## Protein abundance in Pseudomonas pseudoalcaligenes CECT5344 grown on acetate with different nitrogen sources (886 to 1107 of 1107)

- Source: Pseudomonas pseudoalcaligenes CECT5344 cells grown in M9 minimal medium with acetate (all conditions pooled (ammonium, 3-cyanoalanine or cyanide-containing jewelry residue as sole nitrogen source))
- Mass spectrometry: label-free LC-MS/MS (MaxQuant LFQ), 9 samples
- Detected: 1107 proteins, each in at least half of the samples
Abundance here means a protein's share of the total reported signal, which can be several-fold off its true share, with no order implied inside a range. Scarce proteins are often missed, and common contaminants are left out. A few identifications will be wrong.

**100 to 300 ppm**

| gene | accession | name |
| --- | --- | --- |
| arcB | W6QZK4 | Ornithine carbamoyltransferase |
| BN5_0324 | W6QSH1 | AMP nucleosidase |
| BN5_0332 | W6QXQ0 | N-carbamoyl-L-amino acid amidohydrolase |
| BN5_1029 | W6QZM2 | Uncharacterized protein |
| BN5_1042 | W6RCM8 | Lipoprotein nlpD/lppB homolog |
| BN5_1373 | W6RDM2 | MOSC domain-containing protein 1 |
| BN5_1839 | W6QU39 | Puative trans-aconitate methyltransferase |
| BN5_3252 | W6R0P4 | Putative aminotransferase |
| BN5_3300 | W6QYF4 | DUF4194 domain-containing protein |
| BN5_4280 | W6RLR5 | Alkanal monooxygenase |
| era | W6QZM1 | GTPase Era |
| fdhA | W6R063 | Glutathione-independent formaldehyde dehydrogenase |
| mnmG | W6R2X2 | tRNA uridine 5-carboxymethylaminomethyl modification enzyme MnmG |
| msrB3 | W6R2N9 | Peptide methionine sulfoxide reductase MsrB |
| nasA3 | W6R2U2 | Nitrate reductase |
| pilG | W6QSF7 | Response regulator receiver protein |
| queA | W6RJ66 | S-adenosylmethionine:tRNA ribosyltransferase-isomerase |
| rph | W6RLL5 | Ribonuclease PH |
| rplL | W6R7C9 | 50S ribosomal protein L7/L12 |
| scoA | W6QZI3 | 3-oxoadipate CoA-transferase |
| sun | W6QWV7 | 16S rRNA m5C967 methyltransferase |
| tolA | W6QYT1 | TolA protein |
| upp | W6R144 | Uracil phosphoribosyltransferase |
| uvrD3 | W6RLV5 | DNA helicase |
| xynB | W6R1Q3 | 1,4-beta-D-xylan xylohydrolase |
| yigA | W6QPD4 | Uncharacterized protein |

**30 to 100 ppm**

| gene name | protein id | protein |
| --- | --- | --- |
| acs | W6QUA2 | Acetyl-coenzyme A synthetase |
| add | W6QSF5 | Adenine deaminase |
| adi | W6QV90 | Putative Orn/Lys/Arg decarboxylase |
| aguA | W6QXJ6 | Agmatine deiminase |
| algP | W6QS66 | Alginate regulatory protein AlgP |
| alr | W6QRM4 | Alanine racemase |
| apaG | W6R7H3 | Protein ApaG |
| aphA | W6QX15 | Acetylpolyamine aminohydrolase |
| argF | W6QZX1 | Ornithine carbamoyltransferase |
| arsC1 | W6QUH3 | Protein-tyrosine-phosphatase |
| astD | W6QUD3 | N-succinylglutamate 5-semialdehyde dehydrogenase |
| benA | W6R721 | Putative benzoate 1,2-dioxygenase |
| bioA | W6QSG5 | Adenosylmethionine-8-amino-7-oxononanoate aminotransferase |
| blc | W6RAX0 | Outer membrane lipoprotein Blc |
| BN5_0106 | W6QQD6 | Cytochrome c5-like protein |
| BN5_0167 | W6QXD6 | XRE family transcriptional regulator |
| BN5_0264 | W6QSB8 | Putative aminotransferase |
| BN5_0270 | W6RAL6 | Adenylate cyclase |
| BN5_0334 | W6QSI1 | Methyl-accepting chemotaxis protein I |
| BN5_0419 | W6QSR5 | Cell division protein ftsN |
| BN5_0477 | W6QY48 | Spore protein YkvP/CgeB glycosyl transferase-like domain-containing protein |
| BN5_0500 | W6RB80 | FAD dependent oxidoreductase |
| BN5_0505 | W6RB85 | Response regulator |
| BN5_0509 | W6QT08 | Putative Metal-dependent hydrolase HDOD |
| BN5_0590 | W6QRS0 | ABC transporter related |
| BN5_0592 | W6RBH5 | Inner-membrane translocator |
| BN5_0602 | W6RBI7 | Zinc finger-domain-containing protein |
| BN5_0610 | W6QRU1 | DUF2333 family protein |
| BN5_0644 | I7K7G1 | Transposase for insertion sequence element IS200 |
| BN5_0835 | W6RC47 | ABC transporter, ATP-binding protein |
| BN5_0880 | W6RC78 | Regulatory protein, LuxR |
| BN5_0887 | W6QZ91 | OmpA/MotB domain-containing protein |
| BN5_0981 | W6QUD1 | Chromosome segregation ATPase |
| BN5_1031 | W6QUH1 | Adenine-specific DNA-methyltransferase |
| BN5_1056 | W6QUJ5 | Transposase IS66 |
| BN5_1066 | W6QUK4 | Carnitine operon protein caiE |
| BN5_1088 | W6QRX5 | Oxidoreductase, GMC family |
| BN5_1158 | W6QS52 | Exu regulon transcriptional regulator |
| BN5_1163 | W6QS54 | Iron-regulated protein A |
| BN5_1420 | W6RDQ8 | Uncharacterized protein yggL |
| BN5_1562 | W6RE40 | Nucleoprotein/polynucleotide-associated enzyme |
| BN5_1567 | W6RE45 | Bacterial luciferase family protein |
| BN5_1656 | W6QUX3 | AcrB/AcrD/AcrF family transporter |
| BN5_1684 | W6QTQ5 | Beta-lactamase domain-containing protein |
| BN5_1814 | W6QU18 | ATP-dependent Clp protease ATP-binding subunit clpX |
| BN5_1834 | W6QU36 | Multidrug resistance protein mdtA |
| BN5_1837 | W6QWP8 | Outer membrane protein ttgF |
| BN5_1838 | W6REW8 | C4-dicarboxylate-binding periplasmic protein |
| BN5_1854 | W6QU53 | Secretin_N domain-containing protein |
| BN5_1874 | W6QU68 | Replication-associated recombination protein A |
| BN5_2045 | W6QVV2 | Methyl-accepting chemotaxis sensory transducer |
| BN5_2135 | W6R2V3 | Putative phosphoenolpyruvate synthase regulatory protein |
| BN5_2142 | W6QXI8 | Inactive transglutaminase fused to 7 transmembrane helices |
| BN5_2207 | W6QXR3 | Oxidoreductase, short-chain dehydrogenase/reductase family |
| BN5_2225 | W6R360 | Peptide ABC transporter,putative ATP-binding protein |
| BN5_2248 | W6RG31 | GfdT protein |
| BN5_2318 | W6RG87 | Uncharacterized protein |
| BN5_2365 | W6RGC5 | OmpA/MotB domain-containing protein |
| BN5_2367 | W6R3G9 | Extracellular solute-binding protein |
| BN5_2413 | W6QWV0 | GntR family transcriptional regulator |
| BN5_2477 | W6R3S8 | Putative NAD(P)H nitroreductase |
| BN5_2497 | W6R3V0 | AraC family transcriptional regulator |
| BN5_2510 | W6RGP7 | RND family efflux transporter MFP subunit |
| BN5_2512 | W6R3W7 | ABC transporter, ATP-binding protein |
| BN5_2738 | W6R4M0 | DUF2797 domain-containing protein |
| BN5_2940 | W6QXA7 | OmpA/MotB domain-containing protein |
| BN5_3073 | W6QXN3 | AMP nucleosidase |
| BN5_3099 | W6QXQ4 | Lipoprotein |
| BN5_3119 | W6QXS7 | Putative quercetin 2,3-dioxygenase PA3240 |
| BN5_3194 | W6QY54 | Spermidine/putrescine import ATP-binding protein potA |
| BN5_3236 | W6QZC3 | Acetamidase/formamidase |
| BN5_3273 | W6RJ65 | Rick_17kDa_Anti domain-containing protein |
| BN5_3294 | W6RJ76 | Isochorismatase hydrolase |
| BN5_3304 | W6RJ83 | YcaO domain-containing protein |
| BN5_3355 | W6QYJ6 | Amine oxidase |
| BN5_3444 | W6R6I9 | Response regulator receiver modulated diguanylate cyclase |
| BN5_3494 | W6R6N7 | Probable periplasmic serine endoprotease DegP-like |
| BN5_3594 | W6R6Z7 | YbaK/prolyl-tRNA synthetase associated region |
| BN5_3609 | W6R715 | Glyoxalase/bleomycin resistance protein/dioxygenase |
| BN5_3634 | W6R745 | B12 family TonB-dependent receptor |
| BN5_3663 | W6QZE1 | NAD-dependent epimerase/dehydratase |
| BN5_3715 | W6R1Z8 | Sporulation domain-containing protein |
| BN5_3731 | W6RKH2 | Uncharacterized protein |
| BN5_3881 | W6R2E7 | Putative c repressor |
| BN5_3906 | W6R2H4 | Acyl-CoA dehydrogenase domain-containing protein |
| BN5_4033 | W6R0F1 | Histidinol-phosphatase |
| BN5_4060 | W6R1J4 | Glycyl-glycine endopeptidase ALE-1 |
| BN5_4265 | W6RLQ2 | Protein SFI1 homolog |
| BN5_4295 | W6RLS9 | CRISPR-associated protein, Csy4 family |
| BN5_4316 | W6R1C0 | Bifunctional protein glk |
| BN5_4323 | W6R2C6 | Lipoprotein, putative |
| BN5_4384 | W6R420 | Putative oxidoreductase |
| ccoG3 | W6QYC5 | Cytochrome c oxidase accessory protein, cbb3-type, CcoG |
| ccoP1 | W6QYC1 | Cbb3-type cytochrome c oxidase subunit |
| cheW | W6QXH0 | Chemotaxis protein cheW |
| coaD | W6R1E1 | Phosphopantetheine adenylyltransferase |
| cobW | W6R2K1 | COBW domain-containing protein 1 |
| cspA5 | W6RIN3 | Cold-shock DNA-binding protein family protein |
| cycL | W6R477 | Cytochrome c-type biogenesis protein |
| cysQ | W6RAP4 | 3(2),5-bisphosphate nucleotidase CysQ |
| dbpA | W6QSL5 | ATP-dependent RNA helicase |
| dctD1 | W6RLC1 | Transcriptional regulatory protein TyrR |
| dedD | W6QWR9 | DedD protein |
| dnaE | W6RHT4 | DNA polymerase III subunit alpha |
| dut | W6R218 | Deoxyuridine 5-triphosphate nucleotidohydrolase |
| eda | W6QV86 | 2-dehydro-3-deoxy-phosphogluconate aldolase |
| edd | W6QXL2 | Phosphogluconate dehydratase |
| engA | W6RJ51 | GTPase Der |
| fadH | W6QXW7 | 2,4-dienoyl-coa reductase FADH1, putative |
| folE3 | W6R421 | GTP cyclohydrolase 1 |
| fruB | W6QS16 | Phosphocarrier protein HPr |
| ftsE | W6R0A5 | Cell division ATP-binding protein FtsE |
| GacA | W6R238 | Response regulator in two-component regulatory system |
| gcp | W6R7I2 | tRNA N6-adenosine threonylcarbamoyltransferase |
| gidB | W6R9H7 | Ribosomal RNA small subunit methyltransferase G |
| glcD1 | W6RA91 | Glycolate oxidase, subunit GlcD |
| gmhA1 | W6R0A2 | Phosphoheptose isomerase |
| gph1 | W6R1L7 | Phosphoglycolate phosphatase |
| grpE | W6QU71 | Protein GrpE |
| gspE | W6R8F5 | General secretion pathway protein E |
| gst5 | W6RM38 | Glutathione S-transferase family protein |
| hexR | W6QSI9 | HTH-type transcriptional regulator hexR |
| hisH | W6R0I5 | Imidazole glycerol phosphate synthase subunit HisH |
| hslV | W6QXY8 | ATP-dependent protease subunit HslV |
| htpX3 | W6QXQ5 | Protease HtpX |
| ispH | W6R6G6 | 4-hydroxy-3-methylbut-2-enyl diphosphate reductase |
| kdsB | W6QVM8 | 3-deoxy-manno-octulosonate cytidylyltransferase |
| lepB | W6R504 | Signal peptidase I |
| lldD | W6QU59 | L-lactate dehydrogenase |
| lptC | W6RJR5 | Lipopolysaccharide export system protein LptC |
| lpxD | W6RHU8 | UDP-3-O-acylglucosamine N-acyltransferase |
| maoC | W6RI15 | MaoC-like domain protein |
| moeB | W6QZN0 | Molybdopterin-synthase adenylyltransferase |
| moxR3 | W6RHG3 | ATP-dependent Clp protease ATP-binding subunit clpX |
| mqoB | W6RDL1 | Probable malate:quinone oxidoreductase |
| nifU | W6R0Q7 | Iron-sulfur cluster assembly scaffold protein IscU |
| oxyR1 | W6R3L3 | Hydrogen peroxide-inducible genes activator |
| panC | W6QRK2 | Pantothenate synthetase |
| parE | W6RB67 | DNA topoisomerase 4 subunit B |
| pcnB | W6QUA6 | Poly(A) polymerase I |
| pdxB | W6QX79 | Erythronate-4-phosphate dehydrogenase |
| phaB | W6R346 | Acetoacetyl-CoA reductase |
| phaF1 | W6RAY6 | Poly(Hydroxyalkanoate) granule-associated protein |
| phoH | W6RBX9 | PhoH family protein |
| pilC | W6QS04 | Type II secretion system protein |
| pilH | W6RAQ0 | Response regulator receiver protein |
| pilQ | W6QY03 | Type IV pilus assembly protein PilQ |
| pilU | W6R2Q0 | Twitching motility protein |
| potA3 | W6R822 | Spermidine/putrescine import ATP-binding protein PotA |
| pqqB | W6RGA4 | Coenzyme PQQ synthesis protein B |
| proB | W6QSI8 | Glutamate 5-kinase |
| proX1 | W6QQ87 | Substrate-binding region of ABC-type glycine betaine transport system |
| Psal_1659 | W6R038 | Two component LuxR family transcriptional regulator |
| psfF | W6QXU1 | Glycine cleavage system transcriptional repressor |
| pta3 | W6R342 | Phosphate acetyl/butaryl transferase |
| ptrB | W6QTE5 | Oligopeptidase B |
| ptsN | W6RJS0 | PTS IIA-like nitrogen-regulatory protein PtsN |
| purE | W6QX02 | N5-carboxyaminoimidazole ribonucleotide mutase |
| puuB3 | W6QVK2 | FAD dependent oxidoreductase |
| pyrE | W6R8R3 | Orotate phosphoribosyltransferase |
| qor3 | W6QT81 | Alcohol dehydrogenase class-3 |
| recC1 | W6QTN2 | RecBCD enzyme subunit RecC |
| recQ3 | W6RGN1 | DNA helicase |
| ribD | W6R1P1 | Riboflavin biosynthesis protein RibD |
| rimP | W6QRI7 | Ribosome maturation factor RimP |
| rlpA | W6R6X2 | Endolytic peptidoglycan transglycosylase RlpA |
| rluC | W6QU83 | Pseudouridine synthase |
| rnfC | W6QZV3 | Ion-translocating oxidoreductase complex subunit C |
| rnpA | W6R9I1 | Ribonuclease P protein component |
| rseB | W6QX82 | Sigma factor algU regulatory protein mucB |
| sbcB | W6RD32 | Exodeoxyribonuclease I |
| sbcC | W6QYF0 | SMC domain-containing protein |
| thiD | W6QS80 | Phosphomethylpyrimidine kinase |
| trhO | W6QVW2 | tRNA uridine(34) hydroxylase |
| trkA | W6QNW8 | Trk system potassium uptake protein TrkA |
| trmA | W6RBV0 | tRNA/tmRNA (uracil-C(5))-methyltransferase |
| truB | W6RCB8 | tRNA pseudouridine synthase B |
| truD | W6R4S0 | tRNA pseudouridine synthase D |
| ttgB | W6QTY1 | Efflux pump membrane transporter |
| ubiD | W6QPH4 | 3-octaprenyl-4-hydroxybenzoate carboxy-lyase |
| ubiF | W6QXJ0 | 2-octaprenyl-3-methyl-6-methoxy-1, 4-benzoquinolhydroxylase |
| wapR | W6QRF7 | Alpha-1,3-rhamnosyltransferase |
| wrbA | W6QY01 | Flavoprotein wrbA |
| xthA1 | W6QU31 | Exodeoxyribonuclease III |
| yeeA | W6R1K6 | Uncharacterized adenine-specific methylase MJECS02 |
| yheS | W6QS70 | Putative ABC transporter ATP-binding protein yheS |
| yliG | W6QVX3 | Ribosomal protein S12 methylthiotransferase RimO |
| zwf3 | W6R8Z7 | Glucose-6-phosphate 1-dehydrogenase |

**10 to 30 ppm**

| gene | accession | description |
| --- | --- | --- |
| BN5_0650 | W6QRZ8 | Thymidine phosphorylase |
| BN5_2223 | W6RG09 | Inner membrane ABC transporter permease protein |
| BN5_2332 | W6R3E3 | TPR repeat-containing protein |
| BN5_4258 | W6R267 | VWFA domain-containing protein |
| ccoH | W6RGJ0 | Cytochrome c oxidase accessory protein CcoH |
| lolC | W6RDS2 | Lipoprotein-releasing system transmembrane protein lolC |
| pdxA | W6RKJ9 | 4-hydroxythreonine-4-phosphate dehydrogenase |
| tlyC | W6RBP1 | Membrane hemolisin TlyC |